**Toxoplasma gondii TGGT1_320630 Phosphotransferase enzyme family protein**

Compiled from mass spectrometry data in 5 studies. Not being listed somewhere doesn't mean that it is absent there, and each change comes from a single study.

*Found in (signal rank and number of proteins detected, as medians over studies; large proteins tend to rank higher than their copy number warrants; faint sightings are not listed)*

• tachyzoites [rank 940 of 4800 (2 studies, 800 to 1100)]
• cultured cells [rank 1500 of 2600 (1 study)]

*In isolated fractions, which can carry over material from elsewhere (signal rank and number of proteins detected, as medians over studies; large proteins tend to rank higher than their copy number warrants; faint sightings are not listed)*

• tachyzoites, vesicle-depleted supernatant [rank 120 of 510 (1 study)]
• tachyzoites, secreted proteins [rank 180 of 610 (1 study)]

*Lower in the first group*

• Toxoplasma gondii tachyzoites (RH dKU80 background) complemented with TgPRO, grown in human fibroblasts and isolated; RNA-binding-deficient TgPRO mutant vs wild-type TgPRO, both at ambient 21% oxygen: 1.3-fold (n=3)